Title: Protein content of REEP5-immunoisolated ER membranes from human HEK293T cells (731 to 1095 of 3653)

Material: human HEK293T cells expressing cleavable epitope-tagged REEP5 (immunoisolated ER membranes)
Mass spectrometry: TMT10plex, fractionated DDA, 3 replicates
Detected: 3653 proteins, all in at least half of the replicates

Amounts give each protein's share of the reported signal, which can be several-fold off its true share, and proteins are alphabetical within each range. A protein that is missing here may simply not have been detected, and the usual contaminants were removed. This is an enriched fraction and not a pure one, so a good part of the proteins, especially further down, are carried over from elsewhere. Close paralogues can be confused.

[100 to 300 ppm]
ABCC4 (ATP-binding cassette sub-family C member 4); ABHD16A (Phosphatidylserine lipase ABHD16A); ABHD3 (Phospholipase ABHD3); ACAD11 (Acyl-CoA dehydrogenase family member 11); ACADVL (Very long-chain specific acyl-CoA dehydrogenase, mitochondrial); AFG3L2 (Mitochondrial inner membrane m-AAA protease component AFG3L2); AKAP1 (A-kinase anchor protein 1, mitochondrial); AKAP8 (A-kinase anchor protein 8); ALG9 (Alpha-1,2-mannosyltransferase ALG9); AP4M1 (AP-4 complex subunit mu-1); API5 (Apoptosis inhibitor 5); APP (Amyloid-beta precursor protein); ARPC3 (Actin-related protein 2/3 complex subunit 3); ASCC3 (Activating signal cointegrator 1 complex subunit 3).
ATP2B1 (Plasma membrane calcium-transporting ATPase 1); ATP6V0A2 (V-type proton ATPase 116 kDa subunit a 2); ATP6V1A (V-type proton ATPase catalytic subunit A); ATPAF2 (ATP synthase mitochondrial F1 complex assembly factor 2); BCS1L (Mitochondrial chaperone BCS1); BLMH (Bleomycin hydrolase); C2CD2L (Phospholipid transfer protein C2CD2L); C6orf47 (Uncharacterized protein C6orf47); CANT1 (Soluble calcium-activated nucleotidase 1); CD2AP (CD2-associated protein); CD47 (Leukocyte surface antigen CD47); CLIP1 (CAP-Gly domain-containing linker protein 1); COL6A1 (Collagen alpha-1(VI) chain); COPG1 (Coatomer subunit gamma-1).
CUL3 (Cullin-3); DCXR (L-xylulose reductase); DDX19A (ATP-dependent RNA helicase DDX19A); DDX19B (ATP-dependent RNA helicase DDX19B); DHRS13 (Dehydrogenase/reductase SDR family member 13); DNAJA1 (DnaJ homolog subfamily A member 1); DPY19L1 (Protein C-mannosyl-transferase DPY19L1); DSG2 (Desmoglein-2); EFHD2 (EF-hand domain-containing protein D2); EIF3F (Eukaryotic translation initiation factor 3 subunit F); ENPP1 (Ectonucleotide pyrophosphatase/phosphodiesterase family member 1); EOGT (EGF domain-specific O-linked N-acetylglucosamine transferase); ERGIC2 (Endoplasmic reticulum-Golgi intermediate compartment protein 2); ETF1 (Eukaryotic peptide chain release factor subunit 1).
EXOSC7 (Exosome complex component RRP42); FAM20B (Glycosaminoglycan xylosylkinase); FAT1 (Protocadherin Fat 1); FKRP (Ribitol 5-phosphate transferase FKRP); FLOT1 (Flotillin-1); FLVCR1 (Choline/ethanolamine transporter FLVCR1); FRAS1 (Extracellular matrix organizing protein FRAS1); FUBP1 (Far upstream element-binding protein 1); GDE1 (Glycerophosphodiester phosphodiesterase 1); GHDC (GH3 domain-containing protein); GLE1 (mRNA export factor GLE1); GNA13 (Guanine nucleotide-binding protein subunit alpha-13); GNAO1 (Guanine nucleotide-binding protein G(o) subunit alpha); GNS (N-acetylglucosamine-6-sulfatase).
GOLGA3 (Golgin subfamily A member 3); GPD1L (Glycerol-3-phosphate dehydrogenase 1-like protein); GXYLT1 (Glucoside xylosyltransferase 1); HECTD1 (E3 ubiquitin-protein ligase HECTD1); HSD17B7 (3-keto-steroid reductase/17-beta-hydroxysteroid dehydrogenase 7); HSPA4L (Heat shock 70 kDa protein 4L); IRS4 (Insulin receptor substrate 4); KCT2 (Keratinocyte-associated transmembrane protein 2); LAP3 (Cytosol aminopeptidase); LAS1L (Ribosomal biogenesis protein LAS1L); LDAH (Lipid droplet-associated hydrolase); LMBR1 (Limb region 1 protein homolog); LRRC47 (Leucine-rich repeat-containing protein 47); M6PR (Cation-dependent mannose-6-phosphate receptor).
MAN1B1 (Endoplasmic reticulum mannosyl-oligosaccharide 1,2-alpha-mannosidase); MAN2A1 (Alpha-mannosidase 2); MAPK9 (Mitogen-activated protein kinase 9); MGRN1 (E3 ubiquitin-protein ligase MGRN1); MRPL9 (Large ribosomal subunit protein bL9m); MSH2 (DNA mismatch repair protein Msh2); MTA1 (Metastasis-associated protein MTA1); MTARC1 (Mitochondrial amidoxime-reducing component 1); MTCL1 (Microtubule cross-linking factor 1); MYO1E (Unconventional myosin-Ie); NDUFS3 (NADH dehydrogenase [ubiquinone] iron-sulfur protein 3, mitochondrial); NUP214 (Nuclear pore complex protein Nup214); P3H2 (Prolyl 3-hydroxylase 2); PAG1 (Phosphoprotein associated with glycosphingolipid-enriched microdomains 1).
PI4K2A (Phosphatidylinositol 4-kinase type 2-alpha); PIGG (GPI ethanolamine phosphate transferase 2, catalytic subunit); POFUT1 (GDP-fucose protein O-fucosyltransferase 1); POGLUT1 (Protein O-glucosyltransferase 1); POLD1 (DNA polymerase delta catalytic subunit); POLR2A (DNA-directed RNA polymerase II subunit RPB1); POMT1 (Protein O-mannosyl-transferase 1); PPM1L (Protein phosphatase 1L); PRCP (Lysosomal Pro-X carboxypeptidase); PRDX5 (Peroxiredoxin-5, mitochondrial); PRKAR1A (cAMP-dependent protein kinase type I-alpha regulatory subunit); PSMA3 (Proteasome subunit alpha type-3); PUM1 (Pumilio homolog 1); RDH10 (Retinol dehydrogenase 10).
RHOG (Rho-related GTP-binding protein RhoG); SCAP (Sterol regulatory element-binding protein cleavage-activating protein); SDF2L1 (Stromal cell-derived factor 2-like protein 1); SETD2 (Histone-lysine N-methyltransferase SETD2); SH3GLB1 (Endophilin-B1); SIL1 (Nucleotide exchange factor SIL1); SLC12A6 (Solute carrier family 12 member 6); SLC16A1 (Monocarboxylate transporter 1); SLC1A5 (Neutral amino acid transporter B(0)); SLC4A2 (Anion exchange protein 2); SLC6A15 (Sodium-dependent neutral amino acid transporter B(0)AT2); SMARCA4 (SWI/SNF-related matrix-associated actin-dependent regulator of chromatin subfamily A member 4); SMPD4 (Sphingomyelin phosphodiesterase 4); SNAP47 (Synaptosomal-associated protein 47).
STX10 (Syntaxin-10); SYNGR2 (Synaptogyrin-2); TAGLN2 (Transgelin-2); TAOK2 (Serine/threonine-protein kinase TAO2); TENM3 (Teneurin-3); TM9SF1 (Transmembrane 9 superfamily member 1); TMCC3 (Transmembrane and coiled-coil domain protein 3); TMEM106C (Transmembrane protein 106C); TMEM115 (Transmembrane protein 115); TMEM131 (Transmembrane protein 131); TMEM161A (Transmembrane protein 161A); TMEM181 (Transmembrane protein 181); TMEM30A (Cell cycle control protein 50A); TMEM87A (Transmembrane protein 87A).
TOR3A (Torsin-3A); TRIM59 (Tripartite motif-containing protein 59); TTC17 (Tetratricopeptide repeat protein 17); TTLL12 (Tubulin--tyrosine ligase-like protein 12); UBR5 (E3 ubiquitin-protein ligase UBR5); USP20 (Ubiquitin carboxyl-terminal hydrolase 20); UTRN (Utrophin); VAMP4 (Vesicle-associated membrane protein 4); WDR1 (WD repeat-containing protein 1); ZNF839 (Zinc finger protein 839).

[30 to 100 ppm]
AASDHPPT (L-aminoadipate-semialdehyde dehydrogenase-phosphopantetheinyl transferase); ABCC5 (ATP-binding cassette sub-family C member 5); ACAD9 (Complex I assembly factor ACAD9, mitochondrial); ACOT7 (Cytosolic acyl coenzyme A thioester hydrolase); ACTR1A (Alpha-centractin); ADCY3 (Adenylate cyclase type 3); ADPGK (ADP-dependent glucokinase); ADSS2 (Adenylosuccinate synthetase isozyme 2); AGPAT1 (1-acyl-sn-glycerol-3-phosphate acyltransferase alpha); AGPAT2 (1-acyl-sn-glycerol-3-phosphate acyltransferase beta); AHCTF1 (Protein ELYS); ANXA11 (Annexin A11).
AP1M1 (AP-1 complex subunit mu-1); AP2A1 (AP-2 complex subunit alpha-1); ASPM (Abnormal spindle-like microcephaly-associated protein); ATAD1 (Outer mitochondrial transmembrane helix translocase); ATP6V1C1 (V-type proton ATPase subunit C 1); ATP6V1F (V-type proton ATPase subunit F); ATP7A (Copper-transporting ATPase 1); B3GALNT2 (UDP-GalNAc:beta-1,3-N-acetylgalactosaminyltransferase 2); BAG6 (Large proline-rich protein BAG6); BLTP2 (Bridge-like lipid transfer protein family member 2); BLTP3B (Bridge-like lipid transfer protein family member 3B); BRD2 (Bromodomain-containing protein 2).
BRD3 (Bromodomain-containing protein 3); BRD4 (Bromodomain-containing protein 4); BRIX1 (Ribosome biogenesis protein BRX1 homolog); CALD1 (Caldesmon); CD63 (CD63 antigen); CDC37 (Hsp90 co-chaperone Cdc37); CDC42 (Cell division control protein 42 homolog); CEP290 (Centrosomal protein of 290 kDa); CEP350 (Centrosome-associated protein 350); CHD6 (Chromodomain-helicase-DNA-binding protein 6); CHD8 (Chromodomain-helicase-DNA-binding protein 8); CHSY1 (Chondroitin sulfate synthase 1).
CIAPIN1 (Anamorsin); CLCN3 (H(+)/Cl(-) exchange transporter 3); CLCN5 (H(+)/Cl(-) exchange transporter 5); CPOX (Oxygen-dependent coproporphyrinogen-III oxidase, mitochondrial); CSNK2A2 (Casein kinase II subunit alpha'); CTNND1 (Catenin delta-1); CTSD (Cathepsin D); CYP2S1 (Cytochrome P450 2S1); DAG1 (Dystroglycan 1); DAGLB (Diacylglycerol lipase-beta); DDX41 (Probable ATP-dependent RNA helicase DDX41); DDX55 (ATP-dependent RNA helicase DDX55).
DERL1 (Derlin-1); DHDDS (Dehydrodolichyl diphosphate synthase complex subunit DHDDS); DHRS4 (Dehydrogenase/reductase SDR family member 4); DHX16 (Pre-mRNA-splicing factor ATP-dependent RNA helicase DHX16); DHX33 (ATP-dependent RNA helicase DHX33); DHX57 (Putative ATP-dependent RNA helicase DHX57); DIAPH3 (Protein diaphanous homolog 3); DIDO1 (Death-inducer obliterator 1); DMAP1 (DNA methyltransferase 1-associated protein 1); DNM1L (Dynamin-1-like protein); DOCK8 (Dedicator of cytokinesis protein 8); DPP3 (Dipeptidyl peptidase 3).
DRG2 (Developmentally-regulated GTP-binding protein 2); DST (Dystonin); DYNC2H1 (Cytoplasmic dynein 2 heavy chain 1); ECPAS (Proteasome adapter and scaffold protein ECM29); EEA1 (Early endosome antigen 1); EGFR (Epidermal growth factor receptor); ERN1 (Serine/threonine-protein kinase/endoribonuclease IRE1); ETFB (Electron transfer flavoprotein subunit beta); EXOSC10 (Exosome complex component 10); EXOSC2 (Exosome complex component RRP4); FLII (Protein flightless-1 homolog); FTH1 (Ferritin heavy chain).
GABARAPL2 (Gamma-aminobutyric acid receptor-associated protein-like 2); GATAD2A (Transcriptional repressor p66-alpha); GET1 (Guided entry of tail-anchored proteins factor 1); GGH (Gamma-glutamyl hydrolase); GGT7 (Glutathione hydrolase 7); GLB1 (Beta-galactosidase); GLYR1 (Cytokine-like nuclear factor N-PAC); GRAMD1A (Protein Aster-A); GRHPR (Glyoxylate reductase/hydroxypyruvate reductase); GTPBP1 (GTP-binding protein 1); HARS2 (Histidine--tRNA ligase, mitochondrial); HDAC2 (Histone deacetylase 2).
HERPUD2 (Homocysteine-responsive endoplasmic reticulum-resident ubiquitin-like domain member 2 protein); HLA-F (HLA class I histocompatibility antigen, alpha chain F); HMBS (Porphobilinogen deaminase); HPRT1 (Hypoxanthine-guanine phosphoribosyltransferase); HS2ST1 (Heparan sulfate 2-O-sulfotransferase 1); IL1RAP (Interleukin-1 receptor accessory protein); INPP5K (Inositol polyphosphate 5-phosphatase K); INSR (Insulin receptor); IPO4 (Importin-4); ITPRIP (Inositol 1,4,5-trisphosphate receptor-interacting protein); KIAA0319L (Dyslexia-associated protein KIAA0319-like protein); LAMB2 (Laminin subunit beta-2).
LMAN2L (VIP36-like protein); LONP2 (Lon protease homolog 2, peroxisomal); LRIG2 (Leucine-rich repeats and immunoglobulin-like domains protein 2); LRIG3 (Leucine-rich repeats and immunoglobulin-like domains protein 3); LRRC8C (Volume-regulated anion channel subunit LRRC8C); LSM4 (U6 snRNA-associated Sm-like protein LSm4); LYSMD3 (LysM and putative peptidoglycan-binding domain-containing protein 3); MAGED2 (Melanoma-associated antigen D2); MAN2B1 (Lysosomal alpha-mannosidase); MAPK1 (Mitogen-activated protein kinase 1); MBOAT2 (Membrane-bound glycerophospholipid O-acyltransferase 2); MCCC2 (Methylcrotonoyl-CoA carboxylase beta chain, mitochondrial).
MED4 (Mediator of RNA polymerase II transcription subunit 4); METTL9 (Protein-L-histidine N-pros-methyltransferase); MGAT2 (Alpha-1,6-mannosyl-glycoprotein 2-beta-N-acetylglucosaminyltransferase); MRE11 (Double-strand break repair protein MRE11); MTOR (Serine/threonine-protein kinase mTOR); MXRA7 (Matrix-remodeling-associated protein 7); MYH14 (Myosin-14); NAP1L1 (Nucleosome assembly protein 1-like 1); NAPG (Gamma-soluble NSF attachment protein); NAT14 (Probable N-acetyltransferase 14); NDRG3 (Protein NDRG3); NOB1 (RNA-binding protein NOB1).
NUDT9 (ADP-ribose pyrophosphatase, mitochondrial); NUP35 (Nucleoporin NUP35); OSBPL5 (Oxysterol-binding protein-related protein 5); OSBPL6 (Oxysterol-binding protein-related protein 6); P3H4 (Endoplasmic reticulum protein SC65); PAPOLA (Poly(A) polymerase alpha); PAPSS1 (Bifunctional 3'-phosphoadenosine 5'-phosphosulfate synthase 1); PCSK6 (Proprotein convertase subtilisin/kexin type 6); PDE12 (2',5'-phosphodiesterase 12); PDLIM7 (PDZ and LIM domain protein 7); PDS5A (Sister chromatid cohesion protein PDS5 homolog A); PEDS1 (Plasmanylethanolamine desaturase 1).
PELP1 (Proline-, glutamic acid- and leucine-rich protein 1); PI4K2B (Phosphatidylinositol 4-kinase type 2-beta); PKD2 (Polycystin-2); PKMYT1 (Membrane-associated tyrosine- and threonine-specific cdc2-inhibitory kinase); PLEKHG3 (Pleckstrin homology domain-containing family G member 3); PMVK (Phosphomevalonate kinase); PODXL (Podocalyxin); POLR2B (DNA-directed RNA polymerase II subunit RPB2); PPP2CA (Serine/threonine-protein phosphatase 2A catalytic subunit alpha isoform); PPP2CB (Serine/threonine-protein phosphatase 2A catalytic subunit beta isoform); PPT2 (Lysosomal thioesterase PPT2); PRIM1 (DNA primase small subunit).
PSMB1 (Proteasome subunit beta type-1); PTDSS2 (Phosphatidylserine synthase 2); PTGFRN (Prostaglandin F2 receptor negative regulator); PTPRF (Receptor-type tyrosine-protein phosphatase F); PUM2 (Pumilio homolog 2); PVR (Poliovirus receptor); QSOX2 (Sulfhydryl oxidase 2); RAB3GAP2 (Rab3 GTPase-activating protein non-catalytic subunit); RAC1 (Ras-related C3 botulinum toxin substrate 1); RAE1 (mRNA export factor RAE1); RECQL (ATP-dependent DNA helicase Q1); RNASET2 (Ribonuclease T2).
RNH1 (Ribonuclease inhibitor); RNPEP (Aminopeptidase B); RPAP3 (RNA polymerase II-associated protein 3); RPL39 (Large ribosomal subunit protein eL39); RTN2 (Reticulon-2); SAMHD1 (Deoxynucleoside triphosphate triphosphohydrolase SAMHD1); SAR1A (Small COPII coat GTPase SAR1A); SAR1B (Small COPII coat GTPase SAR1B); SCAF8 (SR-related and CTD-associated factor 8); SCAMP1 (Secretory carrier-associated membrane protein 1); SCARF2 (Scavenger receptor class F member 2); SEC11A (Signal peptidase complex catalytic subunit SEC11A).
SEC16A (Protein transport protein Sec16A); SEC23A (Protein transport protein Sec23A); SELENOK (Selenoprotein K); SEPTIN7 (Septin-7); SFXN1 (Sideroflexin-1); SKP2 (S-phase kinase-associated protein 2); SLC27A2 (Long-chain fatty acid transport protein 2); SLC29A1 (Equilibrative nucleoside transporter 1); SLC39A14 (Metal cation symporter ZIP14); SLC39A6 (Zinc transporter ZIP6); SLC4A7 (Sodium bicarbonate cotransporter 3); SLC66A2 (Solute carrier family 66 member 2).
SLC7A5 (Large neutral amino acids transporter small subunit 1); SLF2 (SMC5-SMC6 complex localization factor protein 2); SLTM (SAFB-like transcription modulator); SMC6 (Structural maintenance of chromosomes protein 6); SMCHD1 (Structural maintenance of chromosomes flexible hinge domain-containing protein 1); SMIM12 (Small integral membrane protein 12); SNU13 (NHP2-like protein 1); SNX27 (Sorting nexin-27); SPART (Spartin); SPDL1 (Protein Spindly); SPEN (Msx2-interacting protein); STEAP3 (Metalloreductase STEAP3).
STIM2 (Stromal interaction molecule 2); STK24 (Serine/threonine-protein kinase 24); STK26 (Serine/threonine-protein kinase 26); STMN1 (Stathmin); STRN4 (Striatin-4); STX8 (Syntaxin-8); SULF1 (Extracellular sulfatase Sulf-1); SUMF2 (Inactive C-alpha-formylglycine-generating enzyme 2); SUN1 (SUN domain-containing protein 1); TAP1 (Antigen peptide transporter 1); TBC1D20 (TBC1 domain family member 20); TBL3 (Transducin beta-like protein 3).
TDRD3 (Tudor domain-containing protein 3); TM9SF3 (Transmembrane 9 superfamily member 3); TMCC1 (Transmembrane and coiled-coil domains protein 1); TMF1 (TATA element modulatory factor); TNKS1BP1 (182 kDa tankyrase-1-binding protein); TP53 (Cellular tumor antigen p53); TRMT10C (tRNA methyltransferase 10 homolog C); TSPAN3 (Tetraspanin-3); TXNDC11 (Thioredoxin domain-containing protein 11); TXNDC16 (Thioredoxin domain-containing protein 16); UBE2I (SUMO-conjugating enzyme UBC9); UBE2T (Ubiquitin-conjugating enzyme E2 T).
UBIAD1 (UbiA prenyltransferase domain-containing protein 1); UGDH (UDP-glucose 6-dehydrogenase); URB1 (Nucleolar pre-ribosomal-associated protein 1); UTP6 (U3 small nucleolar RNA-associated protein 6 homolog); VAMP7 (Vesicle-associated membrane protein 7); VANGL1 (Vang-like protein 1); VPS45 (Vacuolar protein sorting-associated protein 45); VRK1 (Serine/threonine-protein kinase VRK1); WDR36 (WD repeat-containing protein 36); YIF1A (Protein YIF1A); YKT6 (Synaptobrevin homolog YKT6); YTHDC2 (3'-5' RNA helicase YTHDC2).
YTHDF2 (YTH domain-containing family protein 2).